**Ceramide and sphingoid base panel in spinal cord myelin of 90-day-old Klk6 wild-type mice**

Myelin was purified by subcellular fractionation from the lumbosacral spinal cord of adult mice at postnatal day 90 that carry both copies of the kallikrein 6 (Klk6) gene. Klk6 is a serine protease abundant in oligodendrocytes and implicated in neurodegeneration; these animals are the controls for Klk6 knockouts. A targeted LC-MS/MS assay measured ceramides, dihydroceramides and sphingoid bases, with each value given as a percentage share of the measured panel.

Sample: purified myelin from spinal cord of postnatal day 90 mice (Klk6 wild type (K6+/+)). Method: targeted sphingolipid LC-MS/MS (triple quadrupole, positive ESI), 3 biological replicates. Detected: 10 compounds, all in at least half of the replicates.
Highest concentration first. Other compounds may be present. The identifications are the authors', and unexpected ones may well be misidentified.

* Cer 18:1;O2/24:1
* Cer 18:1;O2/22:0
* Cer 18:1;O2/18:0
* Cer 18:1;O2/24:0
* Cer 18:1;O2/20:0
* Sphingosine
* Cer 18:0;O2/18:0
* Sphinganine
* S1P
* Cer 18:1;O2/16:0

The 24:1 (nervonoyl) ceramide makes up nearly half of the panel, with the 22:0 and 18:0 ceramides next. This fits the very-long-chain acyl chains characteristic of mature myelin sphingolipids. The assay measured free ceramides and sphingoid bases, not galactosylceramides or sulfatides.